# Inflamed ascending colon in pediatric ulcerative colitis compared with non-IBD controls [1-214 of 429]

Ascending colon biopsies from macroscopically affected areas in children with ulcerative colitis were compared with biopsies from children without inflammatory bowel disease. Ulcerative colitis is a continuous inflammation of the colonic mucosa. Proteins were quantified with a super-SILAC spike-in reference, and the tissue-derived light signal is used here.

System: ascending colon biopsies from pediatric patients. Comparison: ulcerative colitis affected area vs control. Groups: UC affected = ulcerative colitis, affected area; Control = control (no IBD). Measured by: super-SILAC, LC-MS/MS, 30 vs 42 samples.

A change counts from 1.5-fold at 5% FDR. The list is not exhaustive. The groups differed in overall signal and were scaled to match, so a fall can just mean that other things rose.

Of 2376 proteins compared, 200 were higher and 229 lower in “UC affected” than in “Control”.

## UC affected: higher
{"Gene": "DEFA3", "Fold": "41×", "Same direction in": "30/30"}
{"Gene": "LTF", "Fold": "41×", "Same direction in": "29/30"}
{"Gene": "S100A8", "Fold": "30×", "Same direction in": "30/30"}
{"Gene": "MPO", "Fold": "30×", "Same direction in": "29/29"}
{"Gene": "S100A9", "Fold": "25×", "Same direction in": "29/30"}
{"Gene": "ELANE", "Fold": "23×", "Same direction in": "26/27"}
{"Gene": "HK3", "Fold": "17×", "Same direction in": "15/15"}
{"Gene": "TNC", "Fold": "16×", "Same direction in": "22/25"}
{"Gene": "LYZ", "Fold": "16×", "Same direction in": "30/30"}
{"Gene": "NNMT", "Fold": "14×", "Same direction in": "18/18"}
{"Gene": "ALDOB", "Fold": "11×", "Same direction in": "22/23"}
{"Gene": "LCN2", "Fold": "9.4×", "Same direction in": "26/27"}
{"Gene": "CD38", "Fold": "9×", "Same direction in": "27/29"}
{"Gene": "SEC11C", "Fold": "8.2×", "Same direction in": "26/26"}
{"Gene": "AZU1", "Fold": "8.1×", "Same direction in": "24/24"}
{"Gene": "ITGB2", "Fold": "7.4×", "Same direction in": "28/30"}
{"Gene": "MZB1", "Fold": "6.5×", "Same direction in": "28/30"}
{"Gene": "BPI", "Fold": "6.1×", "Same direction in": "20/23"}
{"Gene": "S100P", "Fold": "6×", "Same direction in": "29/30"}
{"Gene": "MNDA", "Fold": "6×", "Same direction in": "23/25"}
{"Gene": "APOL2", "Fold": "5.9×", "Same direction in": "24/25"}
{"Gene": "VPS4A", "Fold": "5.9×", "Same direction in": "17/20"}
{"Gene": "CSRP2", "Fold": "5.8×", "Same direction in": "23/25"}
{"Gene": "REG1A", "Fold": "5.3×", "Same direction in": "26/27"}
{"Gene": "IGKV1-5", "Fold": "4.9×", "Same direction in": "23/24"}
{"Gene": "HK2", "Fold": "4.7×", "Same direction in": "24/27"}
{"Gene": "CTSG", "Fold": "4.6×", "Same direction in": "28/30"}
{"Gene": "DMBT1", "Fold": "4.2×", "Same direction in": "27/29"}
{"Gene": "DEFA6", "Fold": "4.2×", "Same direction in": "16/19"}
{"Gene": "REG3A", "Fold": "4.1×", "Same direction in": "19/24"}
{"Gene": "ASS1", "Fold": "3.9×", "Same direction in": "27/28"}
{"Gene": "C4B", "Fold": "3.9×", "Same direction in": "25/29"}
{"Gene": "HP", "Fold": "3.5×", "Same direction in": "27/30"}
{"Gene": "STAT1", "Fold": "3.5×", "Same direction in": "27/30"}
{"Gene": "GBP1", "Fold": "3.4×", "Same direction in": "23/28"}
{"Gene": "HCLS1", "Fold": "3.4×", "Same direction in": "25/30"}
{"Gene": "SPCS2", "Fold": "3.3×", "Same direction in": "28/30"}
{"Gene": "ANXA3", "Fold": "3.3×", "Same direction in": "25/30"}
{"Gene": "TBXAS1", "Fold": "3.2×", "Same direction in": "21/23"}
{"Gene": "HLA-B", "Fold": "3.2×", "Same direction in": "24/29"}
{"Gene": "FGB", "Fold": "3.2×", "Same direction in": "29/30"}
{"Gene": "TAP2", "Fold": "3.1×", "Same direction in": "22/27"}
{"Gene": "MANF", "Fold": "3.1×", "Same direction in": "28/30"}
{"Gene": "FN1", "Fold": "3.1×", "Same direction in": "28/30"}
{"Gene": "GCA", "Fold": "3.1×", "Same direction in": "19/22"}
{"Gene": "ICAM1", "Fold": "3×", "Same direction in": "22/25"}
{"Gene": "SEC23B", "Fold": "3×", "Same direction in": "26/27"}
{"Gene": "IGKV3-20", "Fold": "3×", "Same direction in": "19/26"}
{"Gene": "SDF2L1", "Fold": "3×", "Same direction in": "22/25"}
{"Gene": "SAR1B", "Fold": "3×", "Same direction in": "14/15"}
{"Gene": "TAP1", "Fold": "3×", "Same direction in": "25/26"}
{"Gene": "PML", "Fold": "2.9×", "Same direction in": "21/25"}
{"Gene": "WARS1", "Fold": "2.9×", "Same direction in": "30/30"}
{"Gene": "PES1", "Fold": "2.9×", "Same direction in": "17/23"}
{"Gene": "KPNA2", "Fold": "2.9×", "Same direction in": "19/24"}
{"Gene": "FKBP10", "Fold": "2.8×", "Same direction in": "18/21"}
{"Gene": "STOM", "Fold": "2.8×", "Same direction in": "25/28"}
{"Gene": "NUCB2", "Fold": "2.8×", "Same direction in": "21/25"}
{"Gene": "PTPRC", "Fold": "2.8×", "Same direction in": "25/30"}
{"Gene": "ATP2A3", "Fold": "2.7×", "Same direction in": "20/25"}
{"Gene": "ERO1A", "Fold": "2.7×", "Same direction in": "27/29"}
{"Gene": "CTSH", "Fold": "2.7×", "Same direction in": "26/27"}
{"Gene": "TYMP", "Fold": "2.7×", "Same direction in": "27/30"}
{"Gene": "IGKV2D-28/IGKV2D-40", "Fold": "2.7×", "Same direction in": "26/30"}
{"Gene": "CALU", "Fold": "2.7×", "Same direction in": "28/29"}
{"Gene": "SPCS1", "Fold": "2.7×", "Same direction in": "18/22"}
{"Gene": "SOD2", "Fold": "2.6×", "Same direction in": "27/29"}
{"Gene": "TGFBI", "Fold": "2.6×", "Same direction in": "26/30"}
{"Gene": "SEC24A", "Fold": "2.5×", "Same direction in": "19/22"}
{"Gene": "IGHV1-46", "Fold": "2.5×", "Same direction in": "28/30"}
{"Gene": "M6PR", "Fold": "2.5×", "Same direction in": "17/17"}
{"Gene": "CD74", "Fold": "2.5×", "Same direction in": "24/25"}
{"Gene": "ATP13A1", "Fold": "2.5×", "Same direction in": "22/24"}
{"Gene": "NAMPT", "Fold": "2.5×", "Same direction in": "27/30"}
{"Gene": "MYDGF", "Fold": "2.4×", "Same direction in": "26/29"}
{"Gene": "TAPBP", "Fold": "2.4×", "Same direction in": "23/28"}
{"Gene": "PTPN6", "Fold": "2.4×", "Same direction in": "27/29"}
{"Gene": "IGHG3", "Fold": "2.4×", "Same direction in": "24/30"}
{"Gene": "LMAN1", "Fold": "2.4×", "Same direction in": "24/29"}
{"Gene": "MAT2B", "Fold": "2.4×", "Same direction in": "17/24"}
{"Gene": "FKBP2", "Fold": "2.4×", "Same direction in": "24/30"}
{"Gene": "PRDX4", "Fold": "2.4×", "Same direction in": "28/30"}
{"Gene": "SLC3A2", "Fold": "2.3×", "Same direction in": "25/28"}
{"Gene": "ARHGDIB", "Fold": "2.3×", "Same direction in": "26/30"}
{"Gene": "CYBB", "Fold": "2.3×", "Same direction in": "21/26"}
{"Gene": "PYCR1", "Fold": "2.3×", "Same direction in": "23/28"}
{"Gene": "CDV3", "Fold": "2.3×", "Same direction in": "22/28"}
{"Gene": "PIN4", "Fold": "2.3×", "Same direction in": "16/18"}
{"Gene": "FHL2", "Fold": "2.3×", "Same direction in": "25/28"}
{"Gene": "MTDH", "Fold": "2.3×", "Same direction in": "22/25"}
{"Gene": "GALNT7", "Fold": "2.3×", "Same direction in": "22/26"}
{"Gene": "SCFD1", "Fold": "2.3×", "Same direction in": "21/25"}
{"Gene": "RAB27A", "Fold": "2.2×", "Same direction in": "19/20"}
{"Gene": "ERGIC3", "Fold": "2.2×", "Same direction in": "15/17"}
{"Gene": "CFH", "Fold": "2.2×", "Same direction in": "25/30"}
{"Gene": "C4BPA", "Fold": "2.2×", "Same direction in": "24/25"}
{"Gene": "RDX", "Fold": "2.2×", "Same direction in": "23/26"}
{"Gene": "CORO1A", "Fold": "2.2×", "Same direction in": "29/30"}
{"Gene": "ACSL4", "Fold": "2.2×", "Same direction in": "21/28"}
{"Gene": "TPD52L2", "Fold": "2.2×", "Same direction in": "21/25"}
{"Gene": "CASP1", "Fold": "2.2×", "Same direction in": "27/30"}
{"Gene": "REG4", "Fold": "2.1×", "Same direction in": "22/27"}
{"Gene": "PTPN1", "Fold": "2.1×", "Same direction in": "22/26"}
{"Gene": "PIP4K2A", "Fold": "2.1×", "Same direction in": "17/19"}
{"Gene": "HDLBP", "Fold": "2.1×", "Same direction in": "30/30"}
{"Gene": "SQSTM1", "Fold": "2.1×", "Same direction in": "16/18"}
{"Gene": "LCP1", "Fold": "2.1×", "Same direction in": "30/30"}

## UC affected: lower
{"Symbol": "HMGCS2", "Fold": "17×", "Same direction in": "11/11"}
{"Symbol": "CES2", "Fold": "6.5×", "Same direction in": "19/22"}
{"Symbol": "SELENBP1", "Fold": "6.5×", "Same direction in": "29/30"}
{"Symbol": "SLC26A3", "Fold": "6.3×", "Same direction in": "8/9"}
{"Symbol": "IGF2BP2", "Fold": "5.9×", "Same direction in": "10/12"}
{"Symbol": "ADH1C", "Fold": "5.2×", "Same direction in": "30/30"}
{"Symbol": "ENTPD5", "Fold": "5×", "Same direction in": "11/11"}
{"Symbol": "HSD11B2", "Fold": "4.7×", "Same direction in": "12/12"}
{"Symbol": "ZG16", "Fold": "4.7×", "Same direction in": "12/15"}
{"Symbol": "CHGA", "Fold": "4.5×", "Same direction in": "12/12"}
{"Symbol": "ACSF2", "Fold": "4.3×", "Same direction in": "7/8"}
{"Symbol": "CLCA1", "Fold": "4.3×", "Same direction in": "24/28"}
{"Symbol": "AKR1B10", "Fold": "4.3×", "Same direction in": "22/27"}
{"Symbol": "AOC3", "Fold": "4.1×", "Same direction in": "18/21"}
{"Symbol": "CPT1A", "Fold": "4.1×", "Same direction in": "26/29"}
{"Symbol": "MAOA", "Fold": "4×", "Same direction in": "25/26"}
{"Symbol": "PTGFRN", "Fold": "4×", "Same direction in": "6/7"}
{"Symbol": "MYO1D", "Fold": "4×", "Same direction in": "28/28"}
{"Symbol": "PCCA", "Fold": "3.9×", "Same direction in": "20/23"}
{"Symbol": "TMT1B", "Fold": "3.9×", "Same direction in": "7/7"}
{"Symbol": "BDH1", "Fold": "3.8×", "Same direction in": "5/6"}
{"Symbol": "PCCB", "Fold": "3.8×", "Same direction in": "16/18"}
{"Symbol": "ACOT1", "Fold": "3.7×", "Same direction in": "11/12"}
{"Symbol": "DHRS11", "Fold": "3.7×", "Same direction in": "7/9"}
{"Symbol": "ALDH1B1", "Fold": "3.6×", "Same direction in": "24/27"}
{"Symbol": "SIAE", "Fold": "3.6×", "Same direction in": "18/18"}
{"Symbol": "ACADS", "Fold": "3.5×", "Same direction in": "25/25"}
{"Symbol": "HSD17B2", "Fold": "3.5×", "Same direction in": "14/15"}
{"Symbol": "CKB", "Fold": "3.3×", "Same direction in": "29/30"}
{"Symbol": "FUCA1", "Fold": "3.3×", "Same direction in": "18/21"}
{"Symbol": "UGDH", "Fold": "3.3×", "Same direction in": "29/30"}
{"Symbol": "NMES1", "Fold": "3.2×", "Same direction in": "24/24"}
{"Symbol": "LGALS4", "Fold": "3.2×", "Same direction in": "29/30"}
{"Symbol": "FABP1", "Fold": "3.2×", "Same direction in": "23/30"}
{"Symbol": "LPCAT3", "Fold": "3.2×", "Same direction in": "11/14"}
{"Symbol": "PTGR1", "Fold": "3.2×", "Same direction in": "17/19"}
{"Symbol": "CA2", "Fold": "3.2×", "Same direction in": "29/30"}
{"Symbol": "ABCD3", "Fold": "3.2×", "Same direction in": "23/24"}
{"Symbol": "TST", "Fold": "3.2×", "Same direction in": "26/28"}
{"Symbol": "GPD1L", "Fold": "3.2×", "Same direction in": "12/13"}
{"Symbol": "ANPEP", "Fold": "3.2×", "Same direction in": "23/26"}
{"Symbol": "GPA33", "Fold": "3.1×", "Same direction in": "24/29"}
{"Symbol": "AHCYL2", "Fold": "3.1×", "Same direction in": "26/28"}
{"Symbol": "EHD2", "Fold": "3.1×", "Same direction in": "24/27"}
{"Symbol": "MYO1A", "Fold": "3.1×", "Same direction in": "14/18"}
{"Symbol": "SUCLG2", "Fold": "3.1×", "Same direction in": "29/30"}
{"Symbol": "AGMAT", "Fold": "3.1×", "Same direction in": "12/12"}
{"Symbol": "ACOX1", "Fold": "3×", "Same direction in": "19/20"}
{"Symbol": "UGT2B17", "Fold": "3×", "Same direction in": "20/26"}
{"Symbol": "MSH2", "Fold": "3×", "Same direction in": "20/25"}
{"Symbol": "CRYL1", "Fold": "2.9×", "Same direction in": "4/4"}
{"Symbol": "ACADSB", "Fold": "2.9×", "Same direction in": "17/21"}
{"Symbol": "CDH17", "Fold": "2.9×", "Same direction in": "24/28"}
{"Symbol": "SAMM50", "Fold": "2.9×", "Same direction in": "23/27"}
{"Symbol": "ABHD11", "Fold": "2.9×", "Same direction in": "9/10"}
{"Symbol": "CPT2", "Fold": "2.8×", "Same direction in": "27/29"}
{"Symbol": "CA12", "Fold": "2.8×", "Same direction in": "11/15"}
{"Symbol": "EPHB2", "Fold": "2.8×", "Same direction in": "14/19"}
{"Symbol": "PADI2", "Fold": "2.7×", "Same direction in": "4/5"}
{"Symbol": "ACSL5", "Fold": "2.7×", "Same direction in": "24/27"}
{"Symbol": "EPHX2", "Fold": "2.7×", "Same direction in": "17/18"}
{"Symbol": "IQGAP2", "Fold": "2.7×", "Same direction in": "19/22"}
{"Symbol": "GNA11", "Fold": "2.7×", "Same direction in": "20/24"}
{"Symbol": "CMC1", "Fold": "2.7×", "Same direction in": "15/17"}
{"Symbol": "PFKM", "Fold": "2.7×", "Same direction in": "23/24"}
{"Symbol": "POLR2A", "Fold": "2.7×", "Same direction in": "11/12"}
{"Symbol": "LGALS3BP", "Fold": "2.7×", "Same direction in": "24/27"}
{"Symbol": "CMBL", "Fold": "2.7×", "Same direction in": "24/27"}
{"Symbol": "NDRG1", "Fold": "2.6×", "Same direction in": "22/25"}
{"Symbol": "KGD4", "Fold": "2.6×", "Same direction in": "9/10"}
{"Symbol": "ACSS2", "Fold": "2.6×", "Same direction in": "19/21"}
{"Symbol": "BSG", "Fold": "2.6×", "Same direction in": "26/27"}
{"Symbol": "CD9", "Fold": "2.6×", "Same direction in": "28/29"}
{"Symbol": "AKAP12", "Fold": "2.5×", "Same direction in": "11/14"}
{"Symbol": "AFG3L2", "Fold": "2.5×", "Same direction in": "25/28"}
{"Symbol": "NDUFA2", "Fold": "2.5×", "Same direction in": "22/22"}
{"Symbol": "IVD", "Fold": "2.5×", "Same direction in": "25/26"}
{"Symbol": "LGMN", "Fold": "2.5×", "Same direction in": "23/24"}
{"Symbol": "COX7A2L", "Fold": "2.5×", "Same direction in": "12/14"}
{"Symbol": "NDUFA7", "Fold": "2.5×", "Same direction in": "20/23"}
{"Symbol": "CRYAB", "Fold": "2.5×", "Same direction in": "7/7"}
{"Symbol": "NDUFA5", "Fold": "2.5×", "Same direction in": "24/28"}
{"Symbol": "DDAH1", "Fold": "2.5×", "Same direction in": "24/27"}
{"Symbol": "ETFDH", "Fold": "2.4×", "Same direction in": "13/14"}
{"Symbol": "AK3", "Fold": "2.4×", "Same direction in": "22/23"}
{"Symbol": "HIBCH", "Fold": "2.4×", "Same direction in": "24/27"}
{"Symbol": "SPINT1", "Fold": "2.4×", "Same direction in": "12/14"}
{"Symbol": "ACOT13", "Fold": "2.4×", "Same direction in": "17/20"}
{"Symbol": "HSD17B11", "Fold": "2.4×", "Same direction in": "22/28"}
{"Symbol": "NDUFA13", "Fold": "2.4×", "Same direction in": "17/21"}
{"Symbol": "NRAS", "Fold": "2.4×", "Same direction in": "15/16"}
{"Symbol": "OGN", "Fold": "2.4×", "Same direction in": "18/23"}
{"Symbol": "IARS2", "Fold": "2.4×", "Same direction in": "20/27"}
{"Symbol": "FCGBP", "Fold": "2.4×", "Same direction in": "26/30"}
{"Symbol": "NDUFS1", "Fold": "2.4×", "Same direction in": "28/29"}
{"Symbol": "ATP1B1", "Fold": "2.4×", "Same direction in": "24/29"}
{"Symbol": "CA1", "Fold": "2.3×", "Same direction in": "26/30"}
{"Symbol": "EPCAM", "Fold": "2.3×", "Same direction in": "29/30"}
{"Symbol": "PDCD4", "Fold": "2.3×", "Same direction in": "23/26"}
{"Symbol": "ALDH3A2", "Fold": "2.3×", "Same direction in": "22/25"}
{"Symbol": "MT1E/MT1L", "Fold": "2.3×", "Same direction in": "24/30"}
{"Symbol": "VIL1", "Fold": "2.3×", "Same direction in": "29/30"}
{"Symbol": "HSDL2", "Fold": "2.3×", "Same direction in": "24/25"}
{"Symbol": "TTC38", "Fold": "2.3×", "Same direction in": "15/17"}
{"Symbol": "ALDH6A1", "Fold": "2.3×", "Same direction in": "23/24"}
{"Symbol": "MGST1", "Fold": "2.3×", "Same direction in": "17/18"}
{"Symbol": "SUCLG1", "Fold": "2.3×", "Same direction in": "29/30"}

Neutrophil proteins (DEFA3, LTF, MPO, ELANE, LCN2, AZU1) and plasma-cell markers (MZB1, CD38) increase, reflecting immune infiltration. Down-regulated proteins include ketone-body enzymes (HMGCS2, BDH1), fatty acid oxidation enzymes (CPT1A, ACADS) and epithelial transport and differentiation markers (SLC26A3, HSD11B2, ZG16, CLCA1). These changes point to inflammatory cell influx together with loss of mature epithelial metabolism.